OsJ_15076 – Prohibitin, Oryza sativa [A3AUK5]

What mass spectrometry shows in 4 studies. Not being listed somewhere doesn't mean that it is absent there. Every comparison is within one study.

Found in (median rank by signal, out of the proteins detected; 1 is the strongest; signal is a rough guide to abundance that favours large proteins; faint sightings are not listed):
cultured cells  rank 170 of 1900 (1 study)
leaf  rank 780 of 7800 (3 studies, 640 to 2200)
seed  rank 1100 of 6000 (1 study)